Proteome of the human PLB-985 myeloid leukemia cell line [1-394 of 5915]

PLB-985 is a human myeloid leukemia cell line that is widely used as a model of neutrophil-like differentiation. It has been shown to be a subline of HL-60. Its whole-cell proteome was measured by label-free mass spectrometry within a panel of leukemia lines.

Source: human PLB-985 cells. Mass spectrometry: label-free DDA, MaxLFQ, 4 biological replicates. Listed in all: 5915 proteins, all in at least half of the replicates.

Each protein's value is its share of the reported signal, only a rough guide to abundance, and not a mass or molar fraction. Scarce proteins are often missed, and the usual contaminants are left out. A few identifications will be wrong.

| rank | gene | name | share (ppm) |
| --- | --- | --- | --- |
| 1 | MPO | Myeloperoxidase | 15000 |
| 2 | ACTG1 | Actin, cytoplasmic 2 | 13000 |
| 3 | EEF1A1/EEF1A1P5 | Elongation factor 1-alpha 1 | 11000 |
| 4 | H2AC18/H2AC20 | Histone H2A type 2-A | 9700 |
| 5 | ENO1 | Alpha-enolase | 9500 |
| 6 | GAPDH | Glyceraldehyde-3-phosphate dehydrogenase | 9400 |
| 7 | H2BC4/H2BC12/H2BC12L/… | Histone H2B type 1-C/E/F/G/I | 9300 |
| 8 | HSP90AB1 | Heat shock protein HSP 90-beta | 9100 |
| 9 | P4HB | Protein disulfide-isomerase | 9000 |
| 10 | HSPD1 | 60 kDa heat shock protein, mitochondrial | 7600 |
| 11 | LCP1 | Plastin-2 | 7400 |
| 12 | NPM1 | Nucleophosmin | 7300 |
| 13 | HSPA8 | Heat shock cognate 71 kDa protein | 7100 |
| 14 | CALR | Calreticulin | 6900 |
| 15 | TUBB | Tubulin beta chain | 6700 |
| 16 | TUBA1B | Tubulin alpha-1B chain | 6700 |
| 17 | ALDOA | Fructose-bisphosphate aldolase A | 6700 |
| 18 | PKM | Pyruvate kinase PKM | 6400 |
| 19 | HSPA5 | Endoplasmic reticulum chaperone BiP | 6200 |
| 20 | NCL | Nucleolin | 5900 |
| 21 | EEF2 | Elongation factor 2 | 5600 |
| 22 | MYH9 | Myosin-9 | 5100 |
| 23 | H1-2 | Histone H1.2 | 5000 |
| 24 | HNRNPA2B1 | Heterogeneous nuclear ribonucleoproteins A2/B1 | 4700 |
| 25 | HSPA9 | Stress-70 protein, mitochondrial | 4600 |
| 26 | HSP90B1 | Endoplasmin | 4600 |
| 27 | CANX | Calnexin | 4500 |
| 28 | H4C1 | Histone H4 | 4400 |
| 29 | PGK1 | Phosphoglycerate kinase 1 | 4200 |
| 30 | CAT | Catalase | 4100 |
| 31 | PDIA3 | Protein disulfide-isomerase A3 | 4000 |
| 32 | PPIA | Peptidyl-prolyl cis-trans isomerase A | 3900 |
| 33 | MSN | Moesin | 3900 |
| 34 | TPI1 | Triosephosphate isomerase | 3800 |
| 35 | HNRNPK | Heterogeneous nuclear ribonucleoprotein K | 3500 |
| 36 | LDHA | L-lactate dehydrogenase A chain | 3500 |
| 37 | PRKDC | DNA-dependent protein kinase catalytic subunit | 3400 |
| 38 | H3C15 | Histone H3.2 | 3300 |
| 39 | HSP90AA1 | Heat shock protein HSP 90-alpha | 3300 |
| 40 | TPM3 | Tropomyosin alpha-3 chain | 3100 |
| 41 | HNRNPU | Heterogeneous nuclear ribonucleoprotein U | 3100 |
| 42 | FLNA | Filamin-A | 3000 |
| 43 | CFL1 | Cofilin-1 | 2900 |
| 44 | ATP5F1B | ATP synthase F(1) complex subunit beta, mitochondrial | 2800 |
| 45 | ARHGDIB | Rho GDP-dissociation inhibitor 2 | 2800 |
| 46 | FASN | Fatty acid synthase | 2700 |
| 47 | ACTN4 | Alpha-actinin-4 | 2600 |
| 48 | TKT | Transketolase | 2600 |
| 49 | MDH2 | Malate dehydrogenase, mitochondrial | 2600 |
| 50 | LMNB1 | Lamin-B1 | 2500 |
| 51 | ATP5F1A | ATP synthase F(1) complex subunit alpha, mitochondrial | 2500 |
| 52 | HNRNPA1 | Heterogeneous nuclear ribonucleoprotein A1 | 2400 |
| 53 | TAGLN2 | Transgelin-2 | 2400 |
| 54 | CORO1A | Coronin-1A | 2300 |
| 55 | LDHB | L-lactate dehydrogenase B chain | 2300 |
| 56 | TLN1 | Talin-1 | 2300 |
| 57 | EEF1G | Elongation factor 1-gamma | 2200 |
| 58 | NME2 | Nucleoside diphosphate kinase B | 2200 |
| 59 | HNRNPM | Heterogeneous nuclear ribonucleoprotein M | 2100 |
| 60 | HNRNPC | Heterogeneous nuclear ribonucleoproteins C1/C2 | 2100 |
| 61 | CCT8 | T-complex protein 1 subunit theta | 2100 |
| 62 | STIP1 | Stress-induced-phosphoprotein 1 | 2000 |
| 63 | PRDX1 | Peroxiredoxin-1 | 2000 |
| 64 | CLTC | Clathrin heavy chain 1 | 2000 |
| 65 | CCT2 | T-complex protein 1 subunit beta | 2000 |
| 66 | RPS3A | Small ribosomal subunit protein eS1 | 1900 |
| 67 | CCT3 | T-complex protein 1 subunit gamma | 1900 |
| 68 | RPN1 | Dolichyl-diphosphooligosaccharide--protein glycosyltransferase subunit 1 | 1900 |
| 69 | GANAB | Neutral alpha-glucosidase AB | 1900 |
| 70 | PHB1 | Prohibitin 1 | 1800 |
| 71 | CCT6A | T-complex protein 1 subunit zeta | 1800 |
| 72 | PTMA | Prothymosin alpha | 1800 |
| 73 | LRPPRC | Leucine-rich PPR motif-containing protein, mitochondrial | 1800 |
| 74 | RPS4X | Small ribosomal subunit protein eS4, X isoform | 1800 |
| 75 | RPL3 | Large ribosomal subunit protein uL3 | 1800 |
| 76 | TMSB4X | Thymosin beta-4 | 1800 |
| 77 | ANXA6 | Annexin | 1800 |
| 78 | DDX5 | Probable ATP-dependent RNA helicase DDX5 | 1800 |
| 79 | PARP1 | Poly [ADP-ribose] polymerase 1 | 1800 |
| 80 | PDIA6 | Protein disulfide-isomerase A6 | 1700 |
| 81 | PA2G4 | Proliferation-associated protein 2G4 | 1700 |
| 82 | LMNA | Prelamin-A/C | 1700 |
| 83 | GPI | Glucose-6-phosphate isomerase | 1700 |
| 84 | RAN | GTP-binding nuclear protein Ran | 1700 |
| 85 | PABPC1 | Polyadenylate-binding protein 1 | 1700 |
| 86 | CLIC1 | Chloride intracellular channel protein 1 | 1700 |
| 87 | RPL6 | Large ribosomal subunit protein eL6 | 1700 |
| 88 | HNRNPH1 | Heterogeneous nuclear ribonucleoprotein H | 1700 |
| 89 | TCP1 | T-complex protein 1 subunit alpha | 1700 |
| 90 | PGAM1 | Phosphoglycerate mutase 1 | 1600 |
| 91 | TUFM | Elongation factor Tu, mitochondrial | 1600 |
| 92 | CCT5 | T-complex protein 1 subunit epsilon | 1600 |
| 93 | TALDO1 | Transaldolase | 1600 |
| 94 | DDX21 | Nucleolar RNA helicase 2 | 1600 |
| 95 | KPNB1 | Importin subunit beta-1 | 1600 |
| 96 | HMGB1/HMGB1P1 | High mobility group protein B1 | 1600 |
| 97 | PTBP1 | Polypyrimidine tract-binding protein 1 | 1600 |
| 98 | RPS27A | Ubiquitin-ribosomal protein eS31 fusion protein | 1500 |
| 99 | RPL4 | Large ribosomal subunit protein uL4 | 1500 |
| 100 | DHX9 | ATP-dependent RNA helicase A | 1500 |
| 101 | PFN1 | Profilin-1 | 1500 |
| 102 | CCT4 | T-complex protein 1 subunit delta | 1500 |
| 103 | HADHA | Trifunctional enzyme subunit alpha, mitochondrial | 1500 |
| 104 | HNRNPL | Heterogeneous nuclear ribonucleoprotein L | 1500 |
| 105 | VCP | Transitional endoplasmic reticulum ATPase | 1500 |
| 106 | PGD | 6-phosphogluconate dehydrogenase, decarboxylating | 1500 |
| 107 | STMN1 | Stathmin | 1500 |
| 108 | SERBP1 | SERPINE1 mRNA-binding protein 1 | 1500 |
| 109 | MCM3 | DNA replication licensing factor MCM3 | 1400 |
| 110 | HNRNPA3 | Heterogeneous nuclear ribonucleoprotein A3 | 1400 |
| 111 | PCBP1 | Poly(rC)-binding protein 1 | 1400 |
| 112 | CCT7 | T-complex protein 1 subunit eta | 1400 |
| 113 | RPS3 | Small ribosomal subunit protein uS3 | 1400 |
| 114 | XRCC6 | X-ray repair cross-complementing protein 6 | 1400 |
| 115 | RACK1 | Small ribosomal subunit protein RACK1 | 1400 |
| 116 | RPLP2 | Large ribosomal subunit protein P2 | 1400 |
| 117 | EIF4A1 | Eukaryotic initiation factor 4A-I | 1400 |
| 118 | IPO5 | Importin-5 | 1400 |
| 119 | EEF1D | Elongation factor 1-delta | 1400 |
| 120 | YWHAE | 14-3-3 protein epsilon | 1400 |
| 121 | MCM6 | DNA replication licensing factor MCM6 | 1400 |
| 122 | TRIM28 | Transcription intermediary factor 1-beta | 1300 |
| 123 | PRTN3 | Myeloblastin | 1300 |
| 124 | XRCC5 | X-ray repair cross-complementing protein 5 | 1300 |
| 125 | EIF3A | Eukaryotic translation initiation factor 3 subunit A | 1300 |
| 126 | SFPQ | Splicing factor, proline- and glutamine-rich | 1300 |
| 127 | YWHAZ | 14-3-3 protein zeta/delta | 1300 |
| 128 | RPS2 | Small ribosomal subunit protein uS5 | 1300 |
| 129 | MATR3 | Matrin-3 | 1300 |
| 130 | EPRS1 | Bifunctional glutamate/proline--tRNA ligase | 1300 |
| 131 | TXN | Thioredoxin | 1300 |
| 132 | IMMT | MICOS complex subunit MIC60 | 1300 |
| 133 | RPL7A | Large ribosomal subunit protein eL8 | 1300 |
| 134 | DYNC1H1 | Cytoplasmic dynein 1 heavy chain 1 | 1300 |
| 135 | SYNCRIP | Heterogeneous nuclear ribonucleoprotein Q | 1300 |
| 136 | RPLP0/RPLP0P6 | Large ribosomal subunit protein uL10 | 1300 |
| 137 | HNRNPD | Heterogeneous nuclear ribonucleoprotein D0 | 1300 |
| 138 | RBBP4 | Histone-binding protein RBBP4 | 1300 |
| 139 | PARK7 | Parkinson disease protein 7 | 1200 |
| 140 | ILF3 | Interleukin enhancer-binding factor 3 | 1200 |
| 141 | ANXA1 | Annexin A1 | 1200 |
| 142 | MOB4 | MOB-like protein phocein | 1200 |
| 143 | HSPE1 | 10 kDa heat shock protein, mitochondrial | 1200 |
| 144 | PHB2 | Prohibitin-2 | 1200 |
| 145 | AK2 | Adenylate kinase 2, mitochondrial | 1200 |
| 146 | RPS5 | Small ribosomal subunit protein uS7 | 1200 |
| 147 | PDIA4 | Protein disulfide-isomerase A4 | 1200 |
| 148 | RPL15 | Large ribosomal subunit protein eL15 | 1200 |
| 149 | HYOU1 | Hypoxia up-regulated protein 1 | 1200 |
| 150 | VDAC1 | Non-selective voltage-gated ion channel VDAC1 | 1200 |
| 151 | CSE1L | Exportin-2 | 1200 |
| 152 | SLC25A6 | ADP/ATP translocase 3 | 1200 |
| 153 | SET | Protein SET | 1200 |
| 154 | RPL7 | Large ribosomal subunit protein uL30 | 1200 |
| 155 | SND1 | Staphylococcal nuclease domain-containing protein 1 | 1200 |
| 156 | UBA1 | Ubiquitin-like modifier-activating enzyme 1 | 1200 |
| 157 | SHMT2 | Serine hydroxymethyltransferase, mitochondrial | 1200 |
| 158 | RPL8 | Large ribosomal subunit protein uL2 | 1100 |
| 159 | HNRNPR | Heterogeneous nuclear ribonucleoprotein R | 1100 |
| 160 | IMPDH2 | Inosine-5'-monophosphate dehydrogenase 2 | 1100 |
| 161 | EEF1B2 | Elongation factor 1-beta | 1100 |
| 162 | MCM7 | DNA replication licensing factor MCM7 | 1100 |
| 163 | RPS19 | Small ribosomal subunit protein eS19 | 1100 |
| 164 | ATP1A1 | Sodium/potassium-transporting ATPase subunit alpha-1 | 1100 |
| 165 | PRDX6 | Peroxiredoxin-6 | 1100 |
| 166 | MCM4 | DNA replication licensing factor MCM4 | 1100 |
| 167 | ACLY | ATP-citrate synthase | 1100 |
| 168 | RPL12 | Large ribosomal subunit protein uL11 | 1100 |
| 169 | KHSRP | Far upstream element-binding protein 2 | 1100 |
| 170 | ANP32A | Acidic leucine-rich nuclear phosphoprotein 32 family member A | 1100 |
| 171 | RPL11 | Large ribosomal subunit protein uL5 | 1100 |
| 172 | PPIB | Peptidyl-prolyl cis-trans isomerase B | 1100 |
| 173 | MDH1 | Malate dehydrogenase, cytoplasmic | 1100 |
| 174 | RPSA | Small ribosomal subunit protein uS2 | 1100 |
| 175 | RPL17 | Large ribosomal subunit protein uL22 | 1100 |
| 176 | SOD1 | Superoxide dismutase [Cu-Zn] | 1100 |
| 177 | CAP1 | Adenylyl cyclase-associated protein 1 | 1100 |
| 178 | RPL5 | Large ribosomal subunit protein uL18 | 1100 |
| 179 | SNRNP200 | U5 small nuclear ribonucleoprotein 200 kDa helicase | 1100 |
| 180 | PCNA | Proliferating cell nuclear antigen | 1100 |
| 181 | HSPA4 | Heat shock 70 kDa protein 4 | 1100 |
| 182 | HSPH1 | Heat shock protein 105 kDa | 1000 |
| 183 | PAICS | Bifunctional phosphoribosylaminoimidazole carboxylase/phosphoribosylaminoimidazole succinocarboxamide synthetase | 1000 |
| 184 | S100A11 | Protein S100-A11 | 1000 |
| 185 | ATIC | Bifunctional purine biosynthesis protein ATIC | 1000 |
| 186 | GCN1 | Stalled ribosome sensor GCN1 | 1000 |
| 187 | PHGDH | D-3-phosphoglycerate dehydrogenase | 1000 |
| 188 | NONO | Non-POU domain-containing octamer-binding protein | 1000 |
| 189 | EIF5A/EIF5AL1 | Eukaryotic translation initiation factor 5A-1 | 1000 |
| 190 | ACTR3 | Actin-related protein 3 | 1000 |
| 191 | TUBB4B | Tubulin beta-4B chain | 1000 |
| 192 | DDX39B | Spliceosome RNA helicase DDX39B | 990 |
| 193 | RPL10A | Large ribosomal subunit protein uL1 | 980 |
| 194 | SSB | Lupus La protein | 970 |
| 195 | PPP2R1A | Serine/threonine-protein phosphatase 2A 65 kDa regulatory subunit A alpha isoform | 970 |
| 196 | RPS9 | Small ribosomal subunit protein uS4 | 960 |
| 197 | S100A9 | Protein S100-A9 | 960 |
| 198 | APEX1 | DNA repair nuclease/redox regulator APEX1 | 950 |
| 199 | MACROH2A1 | Core histone macro-H2A.1 | 940 |
| 200 | FABP5 | Fatty acid-binding protein 5 | 940 |
| 201 | RPS10-NUDT3 | Small ribosomal subunit protein eS10 | 940 |
| 202 | MCM5 | DNA replication licensing factor MCM5 | 930 |
| 203 | VDAC2 | Non-selective voltage-gated ion channel VDAC2 | 920 |
| 204 | DUT | Deoxyuridine 5'-triphosphate nucleotidohydrolase, mitochondrial | 920 |
| 205 | PYGL | Glycogen phosphorylase, liver form | 920 |
| 206 | RPS13 | Small ribosomal subunit protein uS15 | 910 |
| 207 | MTHFD1 | C-1-tetrahydrofolate synthase, cytoplasmic | 910 |
| 208 | RPS18 | Small ribosomal subunit protein uS13 | 910 |
| 209 | YWHAG | 14-3-3 protein gamma | 910 |
| 210 | PPA1 | Inorganic pyrophosphatase | 910 |
| 211 | NUDC | Nuclear migration protein nudC | 910 |
| 212 | RPS12 | Small ribosomal subunit protein eS12 | 900 |
| 213 | SF3B1 | Splicing factor 3B subunit 1 | 900 |
| 214 | PNP | Purine nucleoside phosphorylase | 890 |
| 215 | YWHAB | 14-3-3 protein beta/alpha | 890 |
| 216 | RPL13 | Large ribosomal subunit protein eL13 | 890 |
| 217 | PTPN6 | Tyrosine-protein phosphatase non-receptor type 6 | 890 |
| 218 | PRDX3 | Thioredoxin-dependent peroxide reductase, mitochondrial | 890 |
| 219 | FKBP4 | Peptidyl-prolyl cis-trans isomerase FKBP4 | 880 |
| 220 | H2AZ2/H2AZ1 | Histone H2A.V | 880 |
| 221 | PRPF8 | Pre-mRNA-processing-splicing factor 8 | 880 |
| 222 | VARS1 | Valine--tRNA ligase | 870 |
| 223 | PEBP1 | Phosphatidylethanolamine-binding protein 1 | 870 |
| 224 | GSTP1 | Glutathione S-transferase P | 860 |
| 225 | RPL18 | Large ribosomal subunit protein eL18 | 860 |
| 226 | TFRC | Transferrin receptor protein 1 | 860 |
| 227 | HDGF | Hepatoma-derived growth factor | 850 |
| 228 | HNRNPF | Heterogeneous nuclear ribonucleoprotein F | 850 |
| 229 | HNRNPA0 | Heterogeneous nuclear ribonucleoprotein A0 | 850 |
| 230 | DDX3X | ATP-dependent RNA helicase DDX3X | 840 |
| 231 | MCM2 | DNA replication licensing factor MCM2 | 840 |
| 232 | IQGAP1 | Ras GTPase-activating-like protein IQGAP1 | 840 |
| 233 | TRAP1 | Heat shock protein 75 kDa, mitochondrial | 840 |
| 234 | TPR | Nucleoprotein TPR | 830 |
| 235 | BASP1 | Brain acid soluble protein 1 | 830 |
| 236 | RPS8 | Small ribosomal subunit protein eS8 | 820 |
| 237 | EIF4G1 | Eukaryotic translation initiation factor 4 gamma 1 | 820 |
| 238 | GART | Trifunctional purine biosynthetic protein adenosine-3 | 820 |
| 239 | SPTBN1 | Spectrin beta chain, non-erythrocytic 1 | 820 |
| 240 | MKI67 | Proliferation marker protein Ki-67 | 820 |
| 241 | AHCY | Adenosylhomocysteinase | 810 |
| 242 | LARS1 | Leucine--tRNA ligase, cytoplasmic | 810 |
| 243 | CALM1 | Calmodulin | 810 |
| 244 | HADHB | Trifunctional enzyme subunit beta, mitochondrial | 810 |
| 245 | IARS1 | Isoleucine--tRNA ligase, cytoplasmic | 800 |
| 246 | RPS20 | Small ribosomal subunit protein uS10 | 800 |
| 247 | YARS1 | Tyrosine--tRNA ligase, cytoplasmic | 800 |
| 248 | PRKCSH | Glucosidase 2 subunit beta | 790 |
| 249 | DDX17 | Probable ATP-dependent RNA helicase DDX17 | 790 |
| 250 | FBL | rRNA 2'-O-methyltransferase fibrillarin | 790 |
| 251 | YBX1 | Y-box-binding protein 1 | 790 |
| 252 | MIF | Macrophage migration inhibitory factor | 780 |
| 253 | ACAT1 | Acetyl-CoA acetyltransferase, mitochondrial | 780 |
| 254 | PTGES3 | Prostaglandin E synthase 3 | 780 |
| 255 | NASP | Nuclear autoantigenic sperm protein | 780 |
| 256 | RPS6 | Small ribosomal subunit protein eS6 | 780 |
| 257 | IGF2BP1 | Insulin-like growth factor 2 mRNA-binding protein 1 | 780 |
| 258 | S100A4 | Protein S100-A4 | 780 |
| 259 | RPN2 | Dolichyl-diphosphooligosaccharide--protein glycosyltransferase subunit 2 | 780 |
| 260 | SPTAN1 | Spectrin alpha chain, non-erythrocytic 1 | 770 |
| 261 | ETFA | Electron transfer flavoprotein subunit alpha, mitochondrial | 770 |
| 262 | FH | Fumarate hydratase, mitochondrial | 760 |
| 263 | CES1 | Liver carboxylesterase 1 | 760 |
| 264 | RANBP1 | Ran-specific GTPase-activating protein | 760 |
| 265 | RPS11 | Small ribosomal subunit protein uS17 | 760 |
| 266 | HNRNPAB | Heterogeneous nuclear ribonucleoprotein A/B | 760 |
| 267 | TARS1 | Threonine--tRNA ligase 1, cytoplasmic | 760 |
| 268 | DIAPH1 | Protein diaphanous homolog 1 | 750 |
| 269 | RBMX | RNA-binding motif protein, X chromosome | 750 |
| 270 | NAP1L1 | Nucleosome assembly protein 1-like 1 | 750 |
| 271 | SUPT16H | FACT complex subunit SPT16 | 740 |
| 272 | TPT1 | Translationally-controlled tumor protein | 730 |
| 273 | RANBP2 | E3 SUMO-protein ligase RanBP2 | 730 |
| 274 | RPS7 | Small ribosomal subunit protein eS7 | 730 |
| 275 | RNH1 | Ribonuclease inhibitor | 730 |
| 276 | RPL26 | Large ribosomal subunit protein uL24 | 730 |
| 277 | TXNDC5 | Thioredoxin domain-containing protein 5 | 730 |
| 278 | XPO1 | Exportin-1 | 720 |
| 279 | PDCD6IP | Programmed cell death 6-interacting protein | 720 |
| 280 | UQCRC2 | Cytochrome b-c1 complex subunit 2, mitochondrial | 720 |
| 281 | HMGB2 | High mobility group protein B2 | 710 |
| 282 | RAC2 | Ras-related C3 botulinum toxin substrate 2 | 710 |
| 283 | CAD | Multifunctional protein CAD | 710 |
| 284 | NOLC1 | Nucleolar and coiled-body phosphoprotein 1 | 710 |
| 285 | OLA1 | Obg-like ATPase 1 | 710 |
| 286 | EFTUD2 | 116 kDa U5 small nuclear ribonucleoprotein component | 700 |
| 287 | EIF3C/EIF3CL | Eukaryotic translation initiation factor 3 subunit C | 700 |
| 288 | GLUD1 | Glutamate dehydrogenase 1, mitochondrial | 700 |
| 289 | RPS25 | Small ribosomal subunit protein eS25 | 690 |
| 290 | SRRT | Serrate RNA effector molecule homolog | 680 |
| 291 | PSMD2 | 26S proteasome non-ATPase regulatory subunit 2 | 680 |
| 292 | HMGA1 | High mobility group protein HMG-I/HMG-Y | 680 |
| 293 | RARS1 | Arginine--tRNA ligase, cytoplasmic | 670 |
| 294 | ARHGEF2 | Rho guanine nucleotide exchange factor 2 | 670 |
| 295 | ACTC1/ACTA1 | Actin, alpha cardiac muscle 1 | 670 |
| 296 | ACO2 | Aconitate hydratase, mitochondrial | 670 |
| 297 | CHD4 | Chromodomain-helicase-DNA-binding protein 4 | 670 |
| 298 | NOP56 | Nucleolar protein 56 | 660 |
| 299 | TMPO | Lamina-associated polypeptide 2, isoform alpha | 660 |
| 300 | ESD | S-formylglutathione hydrolase | 660 |
| 301 | RHOA | Transforming protein RhoA | 660 |
| 302 | SRSF1 | Serine/arginine-rich splicing factor 1 | 660 |
| 303 | MAT2A | S-adenosylmethionine synthase isoform type-2 | 660 |
| 304 | EIF3B | Eukaryotic translation initiation factor 3 subunit B | 660 |
| 305 | CS | Citrate synthase, mitochondrial | 660 |
| 306 | RPL27A | Large ribosomal subunit protein uL15 | 650 |
| 307 | CDC42 | Cell division control protein 42 homolog | 650 |
| 308 | ARPC1B | Actin-related protein 2/3 complex subunit 1B | 650 |
| 309 | G3BP1 | Ras GTPase-activating protein-binding protein 1 | 640 |
| 310 | RPS14 | Small ribosomal subunit protein uS11 | 640 |
| 311 | DARS1 | Aspartate--tRNA ligase, cytoplasmic | 640 |
| 312 | MYL6 | Myosin light polypeptide 6 | 640 |
| 313 | RPL18A | Large ribosomal subunit protein eL20 | 640 |
| 314 | DHX15 | ATP-dependent RNA helicase DHX15 | 640 |
| 315 | EIF4B | Eukaryotic translation initiation factor 4B | 640 |
| 316 | CAND1 | Cullin-associated NEDD8-dissociated protein 1 | 640 |
| 317 | RPL10 | Large ribosomal subunit protein uL16 | 630 |
| 318 | PCBP2 | Poly(rC)-binding protein 2 | 630 |
| 319 | GDI2 | Rab GDP dissociation inhibitor beta | 630 |
| 320 | RPL23A | Large ribosomal subunit protein uL23 | 630 |
| 321 | NNT | NAD(P) transhydrogenase, mitochondrial | 630 |
| 322 | SRSF3 | Serine/arginine-rich splicing factor 3 | 630 |
| 323 | COTL1 | Coactosin-like protein | 620 |
| 324 | THRAP3 | Thyroid hormone receptor-associated protein 3 | 620 |
| 325 | H2AC11/H2AC14/H2AC12/… | Histone H2A type 1 | 620 |
| 326 | RPL24 | Large ribosomal subunit protein eL24 | 620 |
| 327 | RPL19 | Large ribosomal subunit protein eL19 | 620 |
| 328 | HINT1 | Adenosine 5'-monophosphoramidase HINT1 | 620 |
| 329 | EIF5B | Eukaryotic translation initiation factor 5B | 620 |
| 330 | TOP1 | DNA topoisomerase 1 | 610 |
| 331 | RCC2 | Protein RCC2 | 610 |
| 332 | RPL23 | Large ribosomal subunit protein uL14 | 610 |
| 333 | LRRC59 | Leucine-rich repeat-containing protein 59 | 610 |
| 334 | CAPZB | F-actin-capping protein subunit beta | 600 |
| 335 | FUBP1 | Far upstream element-binding protein 1 | 600 |
| 336 | ANPEP | Aminopeptidase N | 600 |
| 337 | UBE2N | Ubiquitin-conjugating enzyme E2 N | 600 |
| 338 | RSL1D1 | Ribosomal L1 domain-containing protein 1 | 600 |
| 339 | NOP58 | Nucleolar protein 58 | 600 |
| 340 | PLEC | Plectin | 600 |
| 341 | DDOST | Dolichyl-diphosphooligosaccharide--protein glycosyltransferase 48 kDa subunit | 600 |
| 342 | ARHGDIA | Rho GDP-dissociation inhibitor 1 | 590 |
| 343 | DOCK2 | Dedicator of cytokinesis protein 2 | 590 |
| 344 | SF3B2 | Splicing factor 3B subunit 2 | 590 |
| 345 | DDX1 | ATP-dependent RNA helicase DDX1 | 590 |
| 346 | COPA | Coatomer subunit alpha | 590 |
| 347 | NUP210 | Nuclear pore membrane glycoprotein 210 | 590 |
| 348 | ERP29 | Endoplasmic reticulum resident protein 29 | 590 |
| 349 | VIM | Vimentin | 580 |
| 350 | ARPC2 | Actin-related protein 2/3 complex subunit 2 | 580 |
| 351 | RBBP7 | Histone-binding protein RBBP7 | 580 |
| 352 | YWHAQ | 14-3-3 protein theta | 570 |
| 353 | VCL | Vinculin | 570 |
| 354 | AARS1 | Alanine--tRNA ligase, cytoplasmic | 570 |
| 355 | GLO1 | Lactoylglutathione lyase | 570 |
| 356 | CACYBP | Calcyclin-binding protein | 570 |
| 357 | SF3B3 | Splicing factor 3B subunit 3 | 570 |
| 358 | TCOF1 | Treacle protein | 560 |
| 359 | LONP1 | Lon protease homolog, mitochondrial | 560 |
| 360 | ILF2 | Interleukin enhancer-binding factor 2 | 560 |
| 361 | ATAD3A | ATPase family AAA domain-containing protein 3A | 550 |
| 362 | ADAR | Double-stranded RNA-specific adenosine deaminase | 550 |
| 363 | MYBBP1A | Myb-binding protein 1A | 550 |
| 364 | C1QBP | Complement component 1 Q subcomponent-binding protein, mitochondrial | 550 |
| 365 | EZR | Ezrin | 550 |
| 366 | NUMA1 | Nuclear mitotic apparatus protein 1 | 550 |
| 367 | GARS1 | Glycine--tRNA ligase | 550 |
| 368 | B2M | Beta-2-microglobulin | 550 |
| 369 | MARS1 | Methionine--tRNA ligase, cytoplasmic | 550 |
| 370 | GOT2 | Aspartate aminotransferase, mitochondrial | 550 |
| 371 | SRSF7 | Serine/arginine-rich splicing factor 7 | 550 |
| 372 | ALDH18A1 | Delta-1-pyrroline-5-carboxylate synthase | 540 |
| 373 | RUVBL1 | RuvB-like 1 | 540 |
| 374 | KARS1 | Lysine--tRNA ligase | 540 |
| 375 | RPS17 | Small ribosomal subunit protein eS17 | 540 |
| 376 | TPP2 | Tripeptidyl-peptidase 2 | 540 |
| 377 | GMPS | GMP synthase [glutamine-hydrolyzing] | 540 |
| 378 | VDAC3 | Non-selective voltage-gated ion channel VDAC3 | 540 |
| 379 | RAP1B/RAP1BL | Ras-related protein Rap-1b | 540 |
| 380 | RPS16 | Small ribosomal subunit protein uS9 | 540 |
| 381 | IDH2 | Isocitrate dehydrogenase [NADP], mitochondrial | 540 |
| 382 | EIF3L | Eukaryotic translation initiation factor 3 subunit L | 540 |
| 383 | LMAN1 | Protein ERGIC-53 | 530 |
| 384 | HSPA6 | Heat shock 70 kDa protein 6 | 530 |
| 385 | ECH1 | Delta(3,5)-Delta(2,4)-dienoyl-CoA isomerase, mitochondrial | 530 |
| 386 | FERMT3 | Fermitin family homolog 3 | 530 |
| 387 | PSMA5 | Proteasome subunit alpha type-5 | 530 |
| 388 | TOP2B | DNA topoisomerase 2-beta | 530 |
| 389 | BSG | Basigin | 530 |
| 390 | FMC1/LUC7L2 | Protein FMC1 homolog | 530 |
| 391 | RPS26/RPS26P11 | Small ribosomal subunit protein eS26 | 530 |
| 392 | LSP1 | Lymphocyte-specific protein 1 | 520 |
| 393 | PRPF19 | Pre-mRNA-processing factor 19 | 520 |
| 394 | RPS15A | Small ribosomal subunit protein uS8 | 520 |

Myeloperoxidase is the most abundant protein in the list, and catalase also ranks high. Both point to the granulocytic, promyelocyte-like character of these cells.